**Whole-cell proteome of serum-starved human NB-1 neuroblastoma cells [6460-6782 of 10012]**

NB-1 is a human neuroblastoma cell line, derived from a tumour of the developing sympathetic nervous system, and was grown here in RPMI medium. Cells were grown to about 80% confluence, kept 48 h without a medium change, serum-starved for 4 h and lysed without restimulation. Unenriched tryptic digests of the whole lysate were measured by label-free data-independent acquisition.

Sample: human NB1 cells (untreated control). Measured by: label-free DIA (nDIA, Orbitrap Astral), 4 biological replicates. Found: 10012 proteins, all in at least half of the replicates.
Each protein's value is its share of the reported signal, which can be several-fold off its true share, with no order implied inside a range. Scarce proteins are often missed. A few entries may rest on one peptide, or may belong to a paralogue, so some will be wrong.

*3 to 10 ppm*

| Gene name | Protein name |
| --- | --- |
| ABCB8 | Mitochondrial potassium channel ATP-binding subunit |
| ACTR6 | Actin-related protein 6 |
| ACVR1 | Activin receptor type-1 |
| ADGRE2 | Adhesion G protein-coupled receptor E2 |
| AKAP10 | A-kinase anchor protein 10, mitochondrial |
| ALG6 | Dolichyl pyrophosphate Man9GlcNAc2 alpha-1,3-glucosyltransferase |
| ALKBH2 | DNA oxidative demethylase ALKBH2 |
| ALKBH6 | Probable RNA/DNA demethylase ALKBH6 |
| AMMECR1 | Nuclear protein AMMECR1 |
| ANAPC10 | Anaphase-promoting complex subunit 10 |
| ANKIB1 | Ankyrin repeat and IBR domain-containing protein 1 |
| ANKRD10 | Ankyrin repeat domain-containing protein 10 |
| AOAH | Acyloxyacyl hydrolase |
| APBA2 | Amyloid-beta A4 precursor protein-binding family A member 2 |
| APEX2 | DNA-(apurinic or apyrimidinic site) endonuclease 2 |
| APOBEC3B | DNA dC->dU-editing enzyme APOBEC-3B |
| APPBP2 | Amyloid protein-binding protein 2 |
| ARHGAP23 | Rho GTPase-activating protein 23 |
| ARHGEF10L | Rho guanine nucleotide exchange factor 10-like protein |
| ARHGEF26 | Rho guanine nucleotide exchange factor 26 |
| ATP9B | Probable phospholipid-transporting ATPase IIB |
| AURKA | Aurora kinase A |
| BAP1 | Ubiquitin carboxyl-terminal hydrolase BAP1 |
| BARD1 | BRCA1-associated RING domain protein 1 |
| BCL7A | B-cell CLL/lymphoma 7 protein family member A |
| BCL9L | B-cell CLL/lymphoma 9-like protein |
| BLOC1S5 | Biogenesis of lysosome-related organelles complex 1 subunit 5 |
| BRCA1 | Breast cancer type 1 susceptibility protein |
| BRPF3 | Bromodomain and PHD finger-containing protein 3 |
| BTG3 | Protein BTG3 |
| C19orf47 | Uncharacterized protein C19orf47 |
| C1GALT1C1 | C1GALT1-specific chaperone 1 |
| C2orf76 | UPF0538 protein C2orf76 |
| CA13 | Carbonic anhydrase 13 |
| CACNB3 | Voltage-dependent L-type calcium channel subunit beta-3 |
| CALCB | Calcitonin gene-related peptide 2 |
| CAMKK1 | Calcium/calmodulin-dependent protein kinase kinase 1 |
| CAPN15 | Calpain-15 |
| CC2D2A | Coiled-coil and C2 domain-containing protein 2A |
| CCDC28A | Coiled-coil domain-containing protein 28A |
| CCDC59 | Thyroid transcription factor 1-associated protein 26 |
| CCP110 | Centriolar coiled-coil protein of 110 kDa |
| CDK10 | Cyclin-dependent kinase 10 |
| CDR2 | Cerebellar degeneration-related protein 2 |
| CELF4 | CUGBP Elav-like family member 4 |
| CENPL | Centromere protein L |
| CEP120 | Centrosomal protein of 120 kDa |
| CEP135 | Centrosomal protein of 135 kDa |
| CERS1 | Ceramide synthase 1 |
| CFAP36 | Cilia- and flagella-associated protein 36 |
| CHRM2 | Muscarinic acetylcholine receptor M2 |
| CKS2 | Cyclin-dependent kinases regulatory subunit 2 |
| CLIC3 | Chloride intracellular channel protein 3 |
| CLK3 | Dual specificity protein kinase CLK3 |
| CNKSR2 | Connector enhancer of kinase suppressor of ras 2 |
| CRLS1 | Cardiolipin synthase (CMP-forming) |
| CRTAC1 | Cartilage acidic protein 1 |
| CRTC3 | CREB-regulated transcription coactivator 3 |
| CTDSPL | CTD small phosphatase-like protein |
| CTSH | Pro-cathepsin H |
| CWF19L2 | CWF19-like protein 2 |
| D2HGDH | D-2-hydroxyglutarate dehydrogenase, mitochondrial |
| DCBLD2 | Discoidin, CUB and LCCL domain-containing protein 2 |
| DCLK2 | Serine/threonine-protein kinase DCLK2 |
| DENND6A | Protein DENND6A |
| DERL2 | Derlin-2 |
| DGKH | Diacylglycerol kinase eta |
| DGKZ | Diacylglycerol kinase zeta |
| DHRSX | Polyprenol dehydrogenase |
| DNAJB5 | DnaJ homolog subfamily B member 5 |
| DNAJC30 | DnaJ homolog subfamily C member 30, mitochondrial |
| DNAJC5 | DnaJ homolog subfamily C member 5 |
| DOLPP1 | Dolichyldiphosphatase 1 |
| DPY19L4 | Probable C-mannosyltransferase DPY19L4 |
| DROSHA | Ribonuclease 3 |
| DTD2 | D-aminoacyl-tRNA deacylase 2 |
| DTNA | Dystrobrevin alpha |
| DZIP3 | E3 ubiquitin-protein ligase DZIP3 |
| E2F4 | Transcription factor E2F4 |
| EBAG9 | Receptor-binding cancer antigen expressed on SiSo cells |
| ECM1 | Extracellular matrix protein 1 |
| ELF2 | ETS-related transcription factor Elf-2 |
| EMILIN2 | EMILIN-2 |
| ENGASE | Cytosolic endo-beta-N-acetylglucosaminidase |
| EPHA7 | Ephrin type-A receptor 7 |
| ERAP2 | Endoplasmic reticulum aminopeptidase 2 |
| ESPL1 | Separin |
| ESRRA | Steroid hormone receptor ERR1 |
| FAM171A2 | Protein FAM171A2 |
| FAM43A | Protein FAM43A |
| FARP2 | FERM, ARHGEF and pleckstrin domain-containing protein 2 |
| FASTKD1 | FAST kinase domain-containing protein 1, mitochondrial |
| FBXL15 | F-box/LRR-repeat protein 15 |
| FBXL19 | F-box/LRR-repeat protein 19 |
| FBXO11 | F-box only protein 11 |
| FBXO42 | F-box only protein 42 |
| FBXO9 | F-box only protein 9 |
| FBXW9 | F-box/WD repeat-containing protein 9 |
| FGFR1OP2 | FGFR1 oncogene partner 2 |
| FIRRM | FIGNL1-interacting regulator of recombination and mitosis |
| FLCN | Folliculin |
| FNDC3B | Fibronectin type III domain-containing protein 3B |
| FOXJ3 | Forkhead box protein J3 |
| FRMD4A | FERM domain-containing protein 4A |
| FSAF1 | 40S small subunit processome assembly factor 1 |
| FSTL1 | Follistatin-related protein 1 |
| GABPB1 | GA-binding protein subunit beta-1 |
| GEN1 | Flap endonuclease GEN homolog 1 |
| GIGYF1 | GRB10-interacting GYF protein 1 |
| GLI2 | Zinc finger protein GLI2 |
| GMEB1 | Glucocorticoid modulatory element-binding protein 1 |
| GORASP1 | Golgi reassembly-stacking protein 1 |
| GPATCH1 | G patch domain-containing protein 1 |
| GPN2 | GPN-loop GTPase 2 |
| GRK6 | G protein-coupled receptor kinase 6 |
| GTF2IRD1 | General transcription factor II-I repeat domain-containing protein 1 |
| HACE1 | E3 ubiquitin-protein ligase HACE1 |
| HJURP | Holliday junction recognition protein |
| HMBOX1 | Homeobox-containing protein 1 |
| HMGXB4 | HMG domain-containing protein 4 |
| HSP90AA4P | Putative heat shock protein HSP 90-alpha A4 |
| HSPBAP1 | HSPB1-associated protein 1 |
| IBTK | Inhibitor of Bruton tyrosine kinase |
| IGFBPL1 | Insulin-like growth factor-binding protein-like 1 |
| INO80 | Chromatin-remodeling ATPase INO80 |
| IRF6 | Interferon regulatory factor 6 |
| KCNAB2 | Voltage-gated potassium channel subunit beta-2 |
| KCNT1 | Potassium channel subfamily T member 1 |
| KCT2 | Keratinocyte-associated transmembrane protein 2 |
| KIF18A | Kinesin-like protein KIF18A |
| KIF18B | Kinesin-like protein KIF18B |
| KIF26A | Kinesin-like protein KIF26A |
| KIF4B | Chromosome-associated kinesin KIF4B |
| KIF7 | Kinesin-like protein KIF7 |
| KLF12 | Krueppel-like factor 12 |
| KRIT1 | Krev interaction trapped protein 1 |
| KRT2 | Keratin, type II cytoskeletal 2 epidermal |
| LAMA4 | Laminin subunit alpha-4 |
| LAMB2 | Laminin subunit beta-2 |
| LENG9 | Leukocyte receptor cluster member 9 |
| LHFPL4 | LHFPL tetraspan subfamily member 4 protein |
| LIPE | Hormone-sensitive lipase |
| LMBR1 | Limb region 1 protein homolog |
| LMBRD2 | G-protein coupled receptor-associated protein LMBRD2 |
| LPIN2 | Phosphatidate phosphatase LPIN2 |
| LRCH4 | Leucine-rich repeat and calponin homology domain-containing protein 4 |
| LRRC4B | Leucine-rich repeat-containing protein 4B |
| LSAMP | Limbic system-associated membrane protein |
| LTBP4 | Latent-transforming growth factor beta-binding protein 4 |
| MAB21L1 | Putative nucleotidyltransferase MAB21L1 |
| MAGI3 | Membrane-associated guanylate kinase, WW and PDZ domain-containing protein 3 |
| MAP3K1 | Mitogen-activated protein kinase kinase kinase 1 |
| MAP3K3 | Mitogen-activated protein kinase kinase kinase 3 |
| MAPK4 | Mitogen-activated protein kinase 4 |
| MBIP | MAP3K12-binding inhibitory protein 1 |
| MBTD1 | MBT domain-containing protein 1 |
| MCUR1 | Mitochondrial calcium uniporter regulator 1 |
| MDM4 | Protein Mdm4 |
| MED8 | Mediator of RNA polymerase II transcription subunit 8 |
| METTL17 | Ribosome assembly protein METTL17, mitochondrial |
| MGP | Matrix Gla protein |
| MIS18BP1 | Mis18-binding protein 1 |
| MITD1 | MIT domain-containing protein 1 |
| MMAA | Methylmalonic aciduria type A protein, mitochondrial |
| MPC1 | Mitochondrial pyruvate carrier 1 |
| MRPS18C | Small ribosomal subunit protein bS18m |
| MSL1 | Male-specific lethal 1 homolog |
| MT-CO3 | Cytochrome c oxidase subunit 3 |
| MTBP | Mdm2-binding protein |
| MTF2 | Metal-response element-binding transcription factor 2 |
| MTFR1 | Mitochondrial fission regulator 1 |
| MTFR2 | Mitochondrial fission regulator 2 |
| MTIF3 | Translation initiation factor IF-3, mitochondrial |
| MTRFR | Mitochondrial translation release factor in rescue |
| MYCN | N-myc proto-oncogene protein |
| NBEAL2 | Neurobeachin-like protein 2 |
| NDEL1 | Nuclear distribution protein nudE-like 1 |
| NDOR1 | NADPH-dependent diflavin oxidoreductase 1 |
| NDST2 | Bifunctional heparan sulfate N-deacetylase/N-sulfotransferase 2 |
| NFKBIB | NF-kappa-B inhibitor beta |
| NHLRC3 | NHL repeat-containing protein 3 |
| NIPSNAP3B | Protein NipSnap homolog 3B |
| NOMO1 | BOS complex subunit NOMO1 |
| NPC2 | NPC intracellular cholesterol transporter 2 |
| NR2C1 | Nuclear receptor subfamily 2 group C member 1 |
| NR2F6 | Nuclear receptor subfamily 2 group F member 6 |
| NR3C1 | Glucocorticoid receptor |
| NSRP1 | Nuclear speckle splicing regulatory protein 1 |
| NT5E | 5'-nucleotidase |
| NUS1 | Dehydrodolichyl diphosphate synthase complex subunit NUS1 |
| OBI1 | ORC ubiquitin ligase 1 |
| OBSCN | Obscurin |
| PAAT | ATPase PAAT |
| PANX1 | Pannexin-1 |
| PARD6G | Partitioning defective 6 homolog gamma |
| PAX6 | Paired box protein Pax-6 |
| PCDHB4 | Protocadherin beta-4 |
| PCGF2 | Polycomb group RING finger protein 2 |
| PCNX3 | Pecanex-like protein 3 |
| PDZD4 | PDZ domain-containing protein 4 |
| PIBF1 | Progesterone-induced-blocking factor 1 |
| PIP4P2 | Type 2 phosphatidylinositol 4,5-bisphosphate 4-phosphatase |
| PISD | Phosphatidylserine decarboxylase proenzyme, mitochondrial |
| PLCD3 | 1-phosphatidylinositol 4,5-bisphosphate phosphodiesterase delta-3 |
| PLD5 | Inactive phospholipase D5 |
| PLTP | Phospholipid transfer protein |
| PNPLA2 | Patatin-like phospholipase domain-containing protein 2 |
| POLQ | DNA polymerase theta |
| POM121 | Nuclear envelope pore membrane protein POM 121 |
| POTEM/POTEH/POTEG | Putative POTE ankyrin domain family member M |
| PPEF1 | Serine/threonine-protein phosphatase with EF-hands 1 |
| PRG4 | Proteoglycan 4 |
| PRMT9 | Protein arginine N-methyltransferase 9 |
| PRR11 | Proline-rich protein 11 |
| PSEN1 | Presenilin-1 |
| PTPRE | Receptor-type tyrosine-protein phosphatase epsilon |
| PXDN | Peroxidasin homolog |
| PXK | PX domain-containing protein kinase-like protein |
| RAB30 | Ras-related protein Rab-30 |
| RAD17 | Cell cycle checkpoint protein RAD17 |
| RAD54L2 | Helicase ARIP4 |
| RAMAC | RNA guanine-N7 methyltransferase activating subunit |
| RAPGEF1 | Rap guanine nucleotide exchange factor 1 |
| RASSF2 | Ras association domain-containing protein 2 |
| RB1CC1 | RB1-inducible coiled-coil protein 1 |
| RECQL5 | ATP-dependent DNA helicase Q5 |
| RERE | Arginine-glutamic acid dipeptide repeats protein |
| RGS3 | Regulator of G-protein signaling 3 |
| RHOBTB3 | Rho-related BTB domain-containing protein 3 |
| RIC1 | Guanine nucleotide exchange factor subunit RIC1 |
| RLIM | E3 ubiquitin-protein ligase RLIM |
| RNASEH1 | Ribonuclease H1 |
| RNF113A | E3 ubiquitin-protein ligase RNF113A |
| RNF149 | E3 ubiquitin-protein ligase RNF149 |
| ROMO1 | Reactive oxygen species modulator 1 |
| RRAGC | Ras-related GTP-binding protein C |
| RTKN | Rhotekin |
| SAPCD2 | Suppressor APC domain-containing protein 2 |
| SELENOS | Selenoprotein S |
| SEMA4B | Semaphorin-4B |
| SFRP1 | Secreted frizzled-related protein 1 |
| SH2B1 | SH2B adapter protein 1 |
| SIPA1L2 | Signal-induced proliferation-associated 1-like protein 2 |
| SLC11A2 | Natural resistance-associated macrophage protein 2 |
| SLC18A2 | Synaptic vesicular amine transporter |
| SLC25A16 | Solute carrier family 25 member 16 |
| SLC25A23 | Mitochondrial adenyl nucleotide antiporter SLC25A23 |
| SLC25A52 | Mitochondrial nicotinamide adenine dinucleotide transporter SLC25A52 |
| SLC35A2 | UDP-galactose translocator |
| SLC38A7 | Sodium-coupled neutral amino acid transporter 7 |
| SLC4A8 | Electroneutral sodium bicarbonate exchanger 1 |
| SLC50A1 | Sugar transporter SWEET1 |
| SLITRK5 | SLIT and NTRK-like protein 5 |
| SMIM12 | Small integral membrane protein 12 |
| SNX33 | Sorting nexin-33 |
| SOX8 | Transcription factor SOX-8 |
| SPIRE1 | Protein spire homolog 1 |
| SREBF2 | Sterol regulatory element-binding protein 2 |
| SRSF12 | Serine/arginine-rich splicing factor 12 |
| SSBP2 | Single-stranded DNA-binding protein 2 |
| ST6GAL1 | Beta-galactoside alpha-2,6-sialyltransferase 1 |
| ST7L | Suppressor of tumorigenicity 7 protein-like |
| STON2 | Stonin-2 |
| STX17 | Syntaxin-17 |
| STX2 | Syntaxin-2 |
| SUPT20H | Transcription factor SPT20 homolog |
| SUV39H1 | Histone-lysine N-methyltransferase SUV39H1 |
| TAF2 | Transcription initiation factor TFIID subunit 2 |
| TAF4 | Transcription initiation factor TFIID subunit 4 |
| TAF9B | Transcription initiation factor TFIID subunit 9B |
| TANK | TRAF family member-associated NF-kappa-B activator |
| TAPBPL | Tapasin-related protein |
| TARBP1 | tRNA (guanosine(18)-2'-O)-methyltransferase TARBP1 |
| TBC1D16 | TBC1 domain family member 16 |
| TBC1D25 | TBC1 domain family member 25 |
| TBC1D7 | TBC1 domain family member 7 |
| TBX2 | T-box transcription factor TBX2 |
| TBX5 | T-box transcription factor TBX5 |
| TCF7L2 | Transcription factor 7-like 2 |
| TDP2 | Tyrosyl-DNA phosphodiesterase 2 |
| TDRD5 | Tudor domain-containing protein 5 |
| TENT4B | Terminal nucleotidyltransferase 4B |
| TGM7 | Protein-glutamine gamma-glutamyltransferase Z |
| THEM4 | Acyl-coenzyme A thioesterase THEM4 |
| TIPIN | TIMELESS-interacting protein |
| TK2 | Thymidine kinase 2, mitochondrial |
| TMCC3 | Transmembrane and coiled-coil domain protein 3 |
| TMEM176B | Transmembrane protein 176B |
| TMEM243 | Transmembrane protein 243 |
| TRAPPC2/TRAPPC2B | Trafficking protein particle complex subunit 2 |
| TRIM14 | Tripartite motif-containing protein 14 |
| TRIM9 | E3 ubiquitin-protein ligase TRIM9 |
| TRIOBP | TRIO and F-actin-binding protein |
| TRMU | Mitochondrial tRNA-specific 2-thiouridylase 1 |
| TTBK1 | Tau-tubulin kinase 1 |
| TUBGCP6 | Gamma-tubulin complex component 6 |
| TYK2 | Non-receptor tyrosine-protein kinase TYK2 |
| UBE2J1 | Ubiquitin-conjugating enzyme E2 J1 |
| UBXN8 | UBX domain-containing protein 8 |
| UMAD1 | UBAP1-MVB12-associated (UMA)-domain containing protein 1 |
| UPF3A | Regulator of nonsense transcripts 3A |
| UQCR11 | Cytochrome b-c1 complex subunit 10 |
| USF2 | Upstream stimulatory factor 2 |
| USP25 | Ubiquitin carboxyl-terminal hydrolase 25 |
| VIL1 | Villin-1 |
| WDR17 | WD repeat-containing protein 17 |
| WDR19 | WD repeat-containing protein 19 |
| WDR54 | WD repeat-containing protein 54 |
| WDR59 | GATOR2 complex protein WDR59 |
| WNK2 | Serine/threonine-protein kinase WNK2 |
| WWP2 | NEDD4-like E3 ubiquitin-protein ligase WWP2 |
| XRCC3 | DNA repair protein XRCC3 |
| ZBTB2 | Zinc finger and BTB domain-containing protein 2 |
| ZCCHC4 | rRNA N(6)-adenosine-methyltransferase ZCCHC4 |
| ZFAND2B | AN1-type zinc finger protein 2B |
| ZFP36L2 | mRNA decay activator protein ZFP36L2 |
| ZIC1 | Zinc finger protein ZIC 1 |
| ZMYM1 | Zinc finger MYM-type protein 1 |
| ZNF106 | Zinc finger protein 106 |
| ZNF143 | Zinc finger protein 143 |
| ZNF264 | Zinc finger protein 264 |
| ZNF813 | Zinc finger protein 813 |
| ZNHIT6 | Box C/D snoRNA protein 1 |